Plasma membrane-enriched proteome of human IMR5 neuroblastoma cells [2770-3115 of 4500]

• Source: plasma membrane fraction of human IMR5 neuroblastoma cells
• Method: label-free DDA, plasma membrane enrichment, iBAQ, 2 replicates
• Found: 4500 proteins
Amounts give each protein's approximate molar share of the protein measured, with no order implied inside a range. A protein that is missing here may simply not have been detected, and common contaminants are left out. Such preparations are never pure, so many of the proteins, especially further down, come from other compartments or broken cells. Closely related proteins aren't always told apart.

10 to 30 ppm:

| Gene name | Name | Usual location |
| --- | --- | --- |
| ACVR1B | Activin receptor type-1B | cell membrane |
| APLP1 | Amyloid beta precursor like protein 1 | cell membrane and cytoplasm |
| BCAP29 | B-cell receptor-associated protein 29 | endoplasmic reticulum |
| CBARP | Voltage-dependent calcium channel beta subunit-associated regulatory protein | cytoplasmic vesicle and secretory vesicle |
| CSK | Tyrosine-protein kinase CSK | cytoplasm and cell membrane |
| DGCR2 | Integral membrane protein DGCR2/IDD | membrane |
| EXOC7 | Exocyst complex component 7 | cytoplasm and cytosol |
| FAM210A | Protein FAM210A | membrane and mitochondrion |
| GALNT16 | Polypeptide N-acetylgalactosaminyltransferase 16 | Golgi |
| GLRX | Glutaredoxin-1 | cytoplasm |
| GSDME | Gasdermin-E | cell membrane and cytoplasm |
| HACL1 | 2-hydroxyacyl-CoA lyase 1 | peroxisome |
| MAGED2 | Melanoma-associated antigen D2 |  |
| MAPK1 | Mitogen-activated protein kinase 1 | cytoplasm and cytoskeleton |
| MBTPS2 | Membrane-bound transcription factor site-2 protease | membrane and cytoplasm |
| MKLN1 | Muskelin | cytoplasm and cytosol |
| NUDCD2 | NudC domain-containing protein 2 | chromosome and centromere |
| PLS3 | Plastin-3 | cytoplasm |
| PPIH | Peptidyl-prolyl cis-trans isomerase H | nucleus and cytoplasm |
| RNF126 | E3 ubiquitin-protein ligase RNF126 | cytoplasm and nucleus |
| RRP12 | RRP12-like protein | nucleus and nucleolus |
| SMC4 | Structural maintenance of chromosomes protein 4 | nucleus and cytoplasm |
| SNX12 | Sorting nexin-12 | membrane |
| SSTR2 | Somatostatin receptor type 2 | cell membrane and cytoplasm |
| VPS37A | Vacuolar protein sorting-associated protein 37A | late endosome membrane and nucleus |
| WDR3 | WD repeat-containing protein 3 | nucleus and nucleolus |

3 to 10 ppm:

| Gene | Protein | Usual location |
| --- | --- | --- |
| AARSD1 | Alanyl-tRNA editing protein Aarsd1 | cytoplasm |
| ABCB8 | Mitochondrial potassium channel ATP-binding subunit | mitochondrion |
| ABHD10 | Palmitoyl-protein thioesterase ABHD10, mitochondrial | mitochondrion |
| ACO2 | Aconitate hydratase, mitochondrial | mitochondrion |
| ACVR2A | Activin receptor type-2A | cell membrane |
| ADAM23 | Disintegrin and metalloproteinase domain-containing protein 23 | cell membrane and secreted |
| AGAP1 | Arf-GAP with GTPase, ANK repeat and PH domain-containing protein 1 | cytoplasm |
| AKAP5 | A-kinase anchor protein 5 | postsynaptic recycling endosome membrane and cell projection |
| AKR7A2 | Aflatoxin B1 aldehyde reductase member 2 | mitochondrion and Golgi |
| AMFR | E3 ubiquitin-protein ligase AMFR | endoplasmic reticulum |
| ANKHD1 | Ankyrin repeat and KH domain-containing protein 1 | cytoplasm |
| APPL2 | DCC-interacting protein 13-beta | early endosome membrane and nucleus |
| ARFIP1 | Arfaptin-1 | Golgi |
| ARL6IP4 | ADP-ribosylation factor-like protein 6-interacting protein 4 | nucleus and nucleolus |
| ARRB2 | Beta-arrestin-2 | cytoplasm and nucleus |
| ARV1 | Protein ARV1 | endoplasmic reticulum |
| ATF6 | Cyclic AMP-dependent transcription factor ATF-6 alpha | endoplasmic reticulum and Golgi |
| ATXN7L3B | Ataxin-7-like protein 3B | cytoplasm |
| B3GALNT1 | UDP-GalNAc:beta-1,3-N-acetylgalactosaminyltransferase 1 | Golgi |
| B3GLCT | Beta-1,3-glucosyltransferase | endoplasmic reticulum |
| BDH2 | Dehydrogenase/reductase SDR family member 6 | cytoplasm |
| BSCL2 | Seipin | endoplasmic reticulum and lipid droplet |
| BZW1 | eIF5-mimic protein 2 |  |
| CAPN1 | Calpain-1 catalytic subunit | cytoplasm and cell membrane |
| CCAR2 | Cell cycle and apoptosis regulator protein 2 | nucleus and cytoplasm |
| CCDC138 | Coiled-coil domain-containing protein 138 |  |
| CCDC85C | Coiled-coil domain-containing protein 85C | cell junction and tight junction |
| CDC5L | Cell division cycle 5-like protein | nucleus and cytoplasm |
| CDCA3 | Cell division cycle-associated protein 3 | cytoplasm and cytosol |
| CDH3 | Cadherin-3 | cell membrane |
| CDK2 | Cyclin-dependent kinase 2 | cytoplasm and cytoskeleton |
| CENPV | Centromere protein V | chromosome and centromere |
| CETN2 | Centrin-2 | cytoplasm and cytoskeleton |
| CFAP298 | Cilia- and flagella-associated protein 298 | cytoplasm and cytoskeleton |
| CHCHD5 | Coiled-coil-helix-coiled-coil-helix domain-containing protein 5 | mitochondrion |
| CHERP | Calcium homeostasis endoplasmic reticulum protein | cytoplasm and perinuclear region |
| CHMP4A | Charged multivesicular body protein 4a | cytoplasmic vesicle membrane and late endosome membrane |
| CHMP7 | Charged multivesicular body protein 7 | cytoplasm and nucleus |
| CIP2A | Protein CIP2A | cytoplasm and chromosome |
| CLVS2 | Clavesin-2 | Golgi and cytoplasmic vesicle |
| CMPK1 | UMP-CMP kinase | nucleus and cytoplasm |
| COMMD1 | COMM domain-containing protein 1 | nucleus and cytoplasm |
| COMMD2 | COMM domain-containing protein 2 | cytoplasm |
| COMMD3 | COMM domain-containing protein 3 | cytoplasm and nucleus |
| COMMD8 | COMM domain-containing protein 8 | cytoplasm and nucleus |
| COPS7A | COP9 signalosome complex subunit 7a | cytoplasm and nucleus |
| CRB2 | Protein crumbs homolog 2 | apical cell membrane and cytoplasm |
| CRCP | DNA-directed RNA polymerase III subunit RPC9 | nucleus and cell membrane |
| CSDE1 | Cold shock domain-containing protein E1 | cytoplasm and stress granule |
| CSNK1G1 | Casein kinase I isoform gamma-1 | cytoplasm |
| CTBP2 | C-terminal-binding protein 2 | nucleus and synapse |
| CTDSPL | CTD small phosphatase-like protein | nucleus |
| CUL2 | Cullin-2 | nucleus |
| CUL5 | Cullin-5 | nucleus |
| CUX1 | Protein CASP | Golgi |
| DARS2 | Aspartate--tRNA ligase, mitochondrial | mitochondrion |
| DDX46 | Probable ATP-dependent RNA helicase DDX46 | nucleus and cajal body |
| DDX55 | ATP-dependent RNA helicase DDX55 | nucleus and nucleoplasm |
| DHODH | Dihydroorotate dehydrogenase (quinone), mitochondrial | mitochondrion |
| DHRS7B | Dehydrogenase/reductase SDR family member 7B | endoplasmic reticulum |
| DHX36 | ATP-dependent DNA/RNA helicase DHX36 | nucleus and cytoplasm |
| DLGAP4 | Disks large-associated protein 4 | membrane |
| DLST | Dihydrolipoyllysine-residue succinyltransferase component of 2-oxoglutarate dehydrogenase complex, mitochondrial | mitochondrion and nucleus |
| DPAGT1 | UDP-N-acetylglucosamine--dolichyl-phosphate N-acetylglucosaminephosphotransferase | endoplasmic reticulum |
| DPP3 | Dipeptidyl peptidase 3 | cytoplasm and cytosol |
| DPY19L3 | Protein C-mannosyl-transferase DPY19L3 | endoplasmic reticulum |
| DPY19L4 | Probable C-mannosyltransferase DPY19L4 | membrane |
| DVL2 | Segment polarity protein dishevelled homolog DVL-2 | cell membrane and cytoplasm |
| EDF1 | Endothelial differentiation-related factor 1 | cytoplasm and nucleus |
| EIF2AK4 | eIF-2-alpha kinase GCN2 | cytoplasm |
| EIF2B2 | Translation initiation factor eIF2B subunit beta | cytoplasm and cytosol |
| EIF2B3 | Translation initiation factor eIF2B subunit gamma | cytoplasm and cytosol |
| EIF4EBP1 | Eukaryotic translation initiation factor 4E-binding protein 1 | cytoplasm and nucleus |
| ELP2 | Elongator complex protein 2 | cytoplasm and nucleus |
| EMC9 | ER membrane protein complex subunit 9 | endoplasmic reticulum |
| ERAP1 | Endoplasmic reticulum aminopeptidase 1 | endoplasmic reticulum |
| EXOC8 | Exocyst complex component 8 | cytoplasm and perinuclear region |
| EXOSC1 | Exosome complex component CSL4 | nucleus and nucleolus |
| EXOSC5 | Exosome complex component RRP46 | nucleus and nucleolus |
| EXOSC9 | Exosome complex component RRP45 | cytoplasm and nucleus |
| FAM107B | Protein FAM107B |  |
| FAM171B | Protein FAM171B | cytoplasmic granule and membrane |
| FAM3A | Protein FAM3A | secreted |
| FAM8A1 | Protein FAM8A1 | membrane |
| FAM98A | Protein FAM98A |  |
| FAS | Tumor necrosis factor receptor superfamily member 6 | cell membrane and membrane raft |
| FIP1L1 | Pre-mRNA 3'-end-processing factor FIP1 | nucleus |
| FKRP | Ribitol 5-phosphate transferase FKRP | Golgi and secreted |
| FLII | Protein flightless-1 homolog | nucleus and cytoplasm |
| FNBP1L | Formin-binding protein 1-like | cytoplasm and cytoskeleton |
| FRG1 | Protein FRG1 | nucleus and cajal body |
| FRS2 | Fibroblast growth factor receptor substrate 2 | endomembrane system |
| FSD1 | Fibronectin type III and SPRY domain-containing protein 1 | cytoplasm and cytoskeleton |
| FUBP3 | Far upstream element-binding protein 3 | nucleus |
| FXR2 | RNA-binding protein FXR2 | cytoplasm and cytoplasmic ribonucleoprotein granule |
| GABRB3 | Gamma-aminobutyric acid receptor subunit beta-3 | postsynaptic cell membrane and cell membrane |
| GCLM | Glutamate--cysteine ligase regulatory subunit |  |
| GFER | FAD-linked sulfhydryl oxidase ALR | mitochondrion and cytoplasm |
| GID8 | Glucose-induced degradation protein 8 homolog | cytoplasm and nucleus |
| GNA12 | Guanine nucleotide-binding protein subunit alpha-12 | cell membrane and lateral cell membrane |
| GNPNAT1 | Glucosamine 6-phosphate N-acetyltransferase | Golgi and endosome membrane |
| GPATCH4 | G patch domain-containing protein 4 |  |
| GPRIN3 | G protein-regulated inducer of neurite outgrowth 3 |  |
| GPSM1 | G-protein-signaling modulator 1 | cytoplasm and cytosol |
| GRHPR | Glyoxylate reductase/hydroxypyruvate reductase |  |
| GRSF1 | G-rich sequence factor 1 | mitochondrion and cytoplasm |
| GTPBP10 | GTP-binding protein 10 | nucleus and nucleolus |
| GYG1 | Glycogenin-1 | cytoplasm and nucleus |
| HDGFL2 | Hepatoma-derived growth factor-related protein 2 | nucleus and cytoplasm |
| HDLBP | Vigilin | cytoplasm and nucleus |
| HGFAC | Hepatocyte growth factor activator serine protease | secreted |
| HGSNAT | Heparan-alpha-glucosaminide N-acetyltransferase | lysosome |
| HINT2 | Adenosine 5'-monophosphoramidase HINT2 | mitochondrion |
| HSPA14 | Heat shock 70 kDa protein 14 | cytoplasm and cytosol |
| HTATSF1 | 17S U2 SnRNP complex component HTATSF1 | nucleus and chromosome |
| HYCC1 | Hyccin | cytoplasm and cytosol |
| IGSF11 | Immunoglobulin superfamily member 11 | cell membrane |
| INSR | Insulin receptor | cell membrane and late endosome |
| IQGAP3 | Ras GTPase-activating-like protein IQGAP3 |  |
| ITGA9 | Integrin alpha-9 | membrane |
| ITPR2 | Inositol 1,4,5-trisphosphate-gated calcium channel ITPR2 | endoplasmic reticulum and cytoplasmic vesicle |
| KHSRP | Far upstream element-binding protein 2 | nucleus and cytoplasm |
| KIF26A | Kinesin-like protein KIF26A | cytoplasm and cytoskeleton |
| LAP3 | Cytosol aminopeptidase | cytoplasm |
| LAYN | Layilin | membrane |
| LEPR | Leptin receptor | cell membrane and basolateral cell membrane |
| LOXL3 | Lysyl oxidase homolog 3 | secreted and extracellular space |
| LRCH2 | Leucine-rich repeat and calponin homology domain-containing protein 2 |  |
| LRIG2 | Leucine-rich repeats and immunoglobulin-like domains protein 2 | cell membrane and cytoplasm |
| LRP11 | Low-density lipoprotein receptor-related protein 11 | membrane |
| LRRFIP2 | Leucine-rich repeat flightless-interacting protein 2 |  |
| LTV1 | Protein LTV1 homolog | cytoplasm |
| LYSMD3 | LysM and putative peptidoglycan-binding domain-containing protein 3 | cell membrane and Golgi |
| MAGI3 | Membrane-associated guanylate kinase, WW and PDZ domain-containing protein 3 | cell membrane and cell junction |
| MAK16 | Protein MAK16 homolog | nucleus and nucleolus |
| MAP1A | Microtubule-associated protein 1A | cytoplasm and cytoskeleton |
| MAPK3 | Mitogen-activated protein kinase 3 | cytoplasm and nucleus |
| MAT2B | Methionine adenosyltransferase 2 subunit beta |  |
| MEAK7 | MTOR-associated protein MEAK7 | membrane and cytoplasm |
| METAP1 | Methionine aminopeptidase 1 | cytoplasm |
| MFAP1 | Microfibrillar-associated protein 1 | nucleus |
| MGMT | Methylated-DNA--protein-cysteine methyltransferase | nucleus |
| MIA2 | Melanoma inhibitory activity protein 2 | endoplasmic reticulum |
| MPRIP | Myosin phosphatase Rho-interacting protein | cytoplasm and cytoskeleton |
| MRE11 | Double-strand break repair protein MRE11 | nucleus and chromosome |
| MRPL28 | Large ribosomal subunit protein bL28m | mitochondrion |
| MRPL32 | Large ribosomal subunit protein bL32m | mitochondrion |
| MRPL34 | Large ribosomal subunit protein bL34m | mitochondrion |
| MRPL39 | Large ribosomal subunit protein mL39 | mitochondrion |
| MRPL43 | Large ribosomal subunit protein mL43 | mitochondrion |
| MRPL47 | Large ribosomal subunit protein uL29m | mitochondrion |
| MRPL53 | Large ribosomal subunit protein mL53 | mitochondrion |
| MRPS18B | Small ribosomal subunit protein mS40 | mitochondrion |
| MRTO4 | mRNA turnover protein 4 homolog | nucleus and nucleolus |
| MSI1 | RNA-binding protein Musashi homolog 1 | cytoplasm and nucleus |
| MTFR1 | Mitochondrial fission regulator 1 | mitochondrion |
| MTREX | Exosome RNA helicase MTR4 | nucleus and nucleoplasm |
| MVK | Mevalonate kinase | cytoplasm and peroxisome |
| MYBBP1A | Myb-binding protein 1A | cytoplasm and nucleus |
| MZT1 | Mitotic-spindle organizing protein 1 | cytoplasm and cytoskeleton |
| NAE1 | NEDD8-activating enzyme E1 regulatory subunit | cell membrane |
| NAGPA | N-acetylglucosamine-1-phosphodiester alpha-N-acetylglucosaminidase | Golgi |
| NBR1 | Next to BRCA1 gene 1 protein | cytoplasm and cytoplasmic vesicle |
| NCBP1 | Nuclear cap-binding protein subunit 1 | nucleus and cytoplasm |
| NCK1 | SH2/SH3 adapter protein NCK1 | cytoplasm and endoplasmic reticulum |
| NDST1 | Bifunctional heparan sulfate N-deacetylase/N-sulfotransferase 1 | Golgi |
| NDUFAF6 | NADH dehydrogenase (ubiquinone) complex I, assembly factor 6 | mitochondrion and cytoplasm |
| NES | Nestin |  |
| NF2 | Merlin | cell projection and filopodium membrane |
| NFASC | Neurofascin | cell membrane and cell junction |
| NMD3 | 60S ribosomal export protein NMD3 | cytoplasm and nucleus |
| NOC3L | Nucleolar complex protein 3 homolog | nucleus and nucleolus |
| NOL9 | Polynucleotide 5'-hydroxyl-kinase NOL9 | nucleus and nucleolus |
| NOP16 | Nucleolar protein 16 | nucleus and nucleolus |
| NOP2 | 28S rRNA (cytosine(4447)-C(5))-methyltransferase | nucleus and nucleolus |
| NQO1 | NAD(P)H dehydrogenase [quinone] 1 | cytoplasm and cytosol |
| NRBP1 | Nuclear receptor-binding protein | cytoplasm and cell cortex |
| NSMAF | Protein FAN |  |
| NUBP2 | Cytosolic Fe-S cluster assembly factor NUBP2 | nucleus and cytoplasm |
| NUDCD3 | NudC domain-containing protein 3 |  |
| NUMB | Protein numb homolog | cell membrane and endosome membrane |
| NUMBL | Numb-like protein | cytoplasm |
| NUP107 | Nuclear pore complex protein Nup107 | nucleus and nuclear pore complex |
| NUP214 | Nuclear pore complex protein Nup214 | nucleus and nuclear pore complex |
| NXN | Nucleoredoxin | cytoplasm and cytosol |
| NXT1 | NTF2-related export protein 1 | nucleus and cytoplasm |
| OGDH | 2-oxoglutarate dehydrogenase complex component E1 | mitochondrion and nucleus |
| OPA3 | Optic atrophy 3 protein | mitochondrion |
| OSBP | Oxysterol-binding protein 1 | cytoplasm and cytosol |
| PALM2AKAP2 | PALM2-AKAP2 fusion protein | apical cell membrane |
| PAQR7 | Membrane progestin receptor alpha | cell membrane |
| PCK2 | Phosphoenolpyruvate carboxykinase [GTP], mitochondrial | mitochondrion |
| PCNP | PEST proteolytic signal-containing nuclear protein | nucleus |
| PDHA1 | Pyruvate dehydrogenase E1 component subunit alpha, somatic form, mitochondrial | mitochondrion |
| PIGO | GPI ethanolamine phosphate transferase 3, catalytic subunit | endoplasmic reticulum |
| PIP4K2C | Phosphatidylinositol 5-phosphate 4-kinase type-2 gamma | endoplasmic reticulum and cytoplasm |
| PISD | Phosphatidylserine decarboxylase proenzyme, mitochondrial | mitochondrion and cytoplasm |
| PLAA | Phospholipase A-2-activating protein | nucleus and cytoplasm |
| PLCB4 | 1-phosphatidylinositol 4,5-bisphosphate phosphodiesterase beta-4 | cell membrane |
| PLCXD1 | PI-PLC X domain-containing protein 1 | cytoplasm |
| PLEC | Plectin | cytoplasm and cytoskeleton |
| PLEKHA5 | Pleckstrin homology domain-containing family A member 5 | cytoplasm |
| PLOD2 | Procollagen-lysine,2-oxoglutarate 5-dioxygenase 2 | rough endoplasmic reticulum membrane |
| PNO1 | RNA-binding protein PNO1 | nucleus and nucleolus |
| POLDIP3 | Polymerase delta-interacting protein 3 | nucleus and cytoplasm |
| POLR2D | DNA-directed RNA polymerase II subunit RPB4 | nucleus |
| POLR2L | DNA-directed RNA polymerases I, II, and III subunit RPABC5 | nucleus and nucleolus |
| POP1 | Ribonucleases P/MRP protein subunit POP1 | nucleus and nucleolus |
| PPAN | Suppressor of SWI4 1 homolog | nucleus and nucleolus |
| PPP1R18 | Phostensin | cytoplasm and cytoskeleton |
| PPP1R7 | Protein phosphatase 1 regulatory subunit 7 | nucleus |
| PPP4C | Serine/threonine-protein phosphatase 4 catalytic subunit | cytoplasm and nucleus |
| PRKCI | Protein kinase C iota type | cytoplasm and membrane |
| PRPSAP1 | Phosphoribosyl pyrophosphate synthase-associated protein 1 |  |
| PTCH1 | Protein patched homolog 1 | cell membrane |
| PTPN12 | Tyrosine-protein phosphatase non-receptor type 12 | cytoplasm and cell junction |
| PTPN2 | Tyrosine-protein phosphatase non-receptor type 2 | endoplasmic reticulum and nucleus |
| PUS7 | Pseudouridylate synthase 7 homolog | nucleus |
| QTRT1 | Queuine tRNA-ribosyltransferase catalytic subunit 1 | cytoplasm and mitochondrion |
| RAF1 | RAF proto-oncogene serine/threonine-protein kinase | cytoplasm and cell membrane |
| RAI14 | Ankycorbin | cytoplasm and cytoskeleton |
| RAP1GDS1 | Rap1 GTPase-GDP dissociation stimulator 1 | cytoplasm and cytosol |
| RBM4/RBM4B | RNA-binding protein 4 | nucleus and nucleolus |
| RBM42 | RNA-binding protein 42 | nucleus and cytoplasm |
| REEP1 | Receptor expression-enhancing protein 1 | membrane and mitochondrion |
| RFC5 | Replication factor C subunit 5 | nucleus |
| RGS17 | Regulator of G-protein signaling 17 | membrane and synapse |
| RIC8A | Chaperone Ric-8A | cytoplasm and cell cortex |
| RPE | Ribulose-phosphate 3-epimerase |  |
| RPS4Y1 | Small ribosomal subunit protein eS4, Y isoform 1 |  |
| RRS1 | Ribosome biogenesis regulatory protein homolog | nucleus and nucleolus |
| RTN4R | Reticulon-4 receptor | cell membrane and membrane raft |
| RUFY3 | Protein RUFY3 | cytoplasm and endomembrane system |
| SEC16A | Protein transport protein Sec16A | endoplasmic reticulum and Golgi |
| SENP3 | Sentrin-specific protease 3 | nucleus and nucleolus |
| SF1 | Splicing factor 1 | nucleus |
| SF3A2 | Splicing factor 3A subunit 2 | nucleus |
| SH3BP5L | SH3 domain-binding protein 5-like |  |
| SHD | SH2 domain-containing adapter protein D |  |
| SIL1 | Nucleotide exchange factor SIL1 | endoplasmic reticulum |
| SLC25A26 | Mitochondrial S-adenosylmethionine carrier protein | mitochondrion |
| SLC2A8 | Solute carrier family 2, facilitated glucose transporter member 8 | cell membrane and cytoplasmic vesicle membrane |
| SLC36A1 | Proton-coupled amino acid transporter 1 | cell membrane and apical cell membrane |
| SLC43A1 | Large neutral amino acids transporter small subunit 3 | cell membrane and apical cell membrane |
| SLC46A1 | Proton-coupled folate transporter | cell membrane and apical cell membrane |
| SLC47A1 | Multidrug and toxin extrusion protein 1 | cell membrane and apical cell membrane |
| SLCO3A1 | Solute carrier organic anion transporter family member 3A1 | basolateral cell membrane and apical cell membrane |
| SLK | STE20-like serine/threonine-protein kinase | cytoplasm |
| SMARCB1 | SWI/SNF-related matrix-associated actin-dependent regulator of chromatin subfamily B member 1 | nucleus |
| SMARCC1 | SWI/SNF complex subunit SMARCC1 | nucleus and cytoplasm |
| SMC2 | Structural maintenance of chromosomes protein 2 | nucleus and cytoplasm |
| SMIM12 | Small integral membrane protein 12 | membrane |
| SMPD3 | Sphingomyelin phosphodiesterase 3 | Golgi and cell membrane |
| SNAP47 | Synaptosomal-associated protein 47 | endomembrane system and cytoplasm |
| SNRPD3 | Small nuclear ribonucleoprotein Sm D3 | cytoplasm and cytosol |
| SNW1 | SNW domain-containing protein 1 | nucleus |
| SPAG9 | C-Jun-amino-terminal kinase-interacting protein 4 | cytoplasm and perinuclear region |
| ST6GALNAC4 | Alpha-N-acetyl-neuraminyl-2,3-beta-galactosyl-1,3-N-acetyl-galactosaminide alpha-2,6-sialyltransferase | Golgi |
| ST7 | Suppressor of tumorigenicity 7 protein | membrane |
| STBD1 | Starch-binding domain-containing protein 1 | preautophagosomal structure membrane and endoplasmic reticulum |
| STIM2 | Stromal interaction molecule 2 | endoplasmic reticulum |
| STK39 | STE20/SPS1-related proline-alanine-rich protein kinase | cytoplasm and nucleus |
| STRIP1 | Striatin-interacting protein 1 | cytoplasm |
| SULF2 | Extracellular sulfatase Sulf-2 | endoplasmic reticulum and Golgi |
| SUSD5 | Sushi domain-containing protein 5 | membrane |
| TALDO1 | Transaldolase | nucleus and cytoplasm |
| TAOK1 | Serine/threonine-protein kinase TAO1 | cytoplasm |
| TBC1D15 | TBC1 domain family member 15 | cytoplasm |
| TBK1 | Serine/threonine-protein kinase TBK1 | cytoplasm |
| TBL3 | Transducin beta-like protein 3 | nucleus and nucleolus |
| TBP | TATA-box-binding protein | nucleus |
| TCAF1 | TRPM8 channel-associated factor 1 | cell membrane |
| TCEA1 | Transcription elongation factor A protein 1 | nucleus |
| THOC6 | THO complex subunit 6 | nucleus |
| TMEM161A | Transmembrane protein 161A | membrane |
| TMEM175 | Endosomal/lysosomal proton channel TMEM175 | endosome membrane and lysosome |
| TMEM248 | Transmembrane protein 248 | membrane |
| TMEM259 | Membralin | endoplasmic reticulum |
| TMEM39B | Transmembrane protein 39B | endoplasmic reticulum |
| TMEM59L | Transmembrane protein 59-like | Golgi |
| TMEM87B | Transmembrane protein 87B | Golgi |
| TPRA1 | Transmembrane protein adipocyte-associated 1 | membrane |
| TPRG1L | Tumor protein p63-regulated gene 1-like protein | cytoplasmic vesicle and secretory vesicle |
| TRABD | TraB domain-containing protein |  |
| TRAFD1 | TRAF-type zinc finger domain-containing protein 1 |  |
| TRAM1L1 | Translocating chain-associated membrane protein 1-like 1 | endoplasmic reticulum |
| TRIM13 | E3 ubiquitin-protein ligase TRIM13 | endoplasmic reticulum |
| TRIM4 | E3 ubiquitin-protein ligase TRIM4 | cytoplasm |
| TRIP6 | Thyroid receptor-interacting protein 6 | cytoplasm and cytoskeleton |
| TRPM7 | Transient receptor potential cation channel subfamily M member 7 | cell membrane and cytoplasmic vesicle membrane |
| TSNAX | Translin-associated protein X | cytoplasm and perinuclear region |
| TTYH2 | Protein tweety homolog 2 | cell membrane |
| TUBB4A | Tubulin beta-4A chain | cytoplasm and cytoskeleton |
| TUBGCP2 | Gamma-tubulin complex component 2 | cytoplasm and cytoskeleton |
| TWF1 | Twinfilin-1 | cytoplasm and cytoskeleton |
| U2SURP | U2 snRNP-associated SURP motif-containing protein | nucleus |
| UBA3 | NEDD8-activating enzyme E1 catalytic subunit |  |
| UBE2H | Ubiquitin-conjugating enzyme E2 H |  |
| UBE2J1 | Ubiquitin-conjugating enzyme E2 J1 | endoplasmic reticulum |
| UBE2Q1 | Ubiquitin-conjugating enzyme E2 Q1 | nucleus and cell projection |
| UPF1 | Regulator of nonsense transcripts 1 | cytoplasm and p-body |
| UROD | Uroporphyrinogen decarboxylase | cytoplasm and cytosol |
| USP33 | Ubiquitin carboxyl-terminal hydrolase 33 | cytoplasm and perinuclear region |
| USP46 | Ubiquitin carboxyl-terminal hydrolase 46 | cytoplasm |
| VPS16 | Vacuolar protein sorting-associated protein 16 homolog | late endosome membrane and lysosome |
| VPS18 | Vacuolar protein sorting-associated protein 18 homolog | late endosome membrane and lysosome |
| VPS33A | Vacuolar protein sorting-associated protein 33A | cytoplasmic vesicle and late endosome membrane |
| VPS36 | Vacuolar protein-sorting-associated protein 36 | cytoplasm and endosome |
| VPS4B | Vacuolar protein sorting-associated protein 4B | late endosome membrane |
| VPS54 | Vacuolar protein sorting-associated protein 54 | Golgi and membrane |
| WDR12 | Ribosome biogenesis protein WDR12 | nucleus and nucleolus |
| WDR26 | WD repeat-containing protein 26 | cytoplasm and nucleus |
| WDR36 | WD repeat-containing protein 36 | nucleus and nucleolus |
| WDR45B | WD repeat domain phosphoinositide-interacting protein 3 | preautophagosomal structure and lysosome |
| WDR48 | WD repeat-containing protein 48 | nucleus and cytoplasm |
| XKR7 | XK-related protein 7 | cell membrane |
| XPOT | Exportin-T | nucleus and cytoplasm |
| ZCCHC3 | Zinc finger CCHC domain-containing protein 3 | cytoplasm |
| ZDHHC21 | Palmitoyltransferase ZDHHC21 | Golgi and cell membrane |
| ZDHHC6 | Palmitoyltransferase ZDHHC6 | endoplasmic reticulum |